**Family with sequence similarity 98 member A (FAM98A) in Bos taurus**

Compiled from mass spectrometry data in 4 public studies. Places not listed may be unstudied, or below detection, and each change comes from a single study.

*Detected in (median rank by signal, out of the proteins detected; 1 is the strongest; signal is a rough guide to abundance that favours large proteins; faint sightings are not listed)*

  granulosa cells	no. 710 of 4100 (1 study)
  kidney	no. 2800 of 5200 (1 study)
  anterior pituitary	no. 2400 of 3800 (1 study)
  testis	no. 2700 of 4400 (1 study)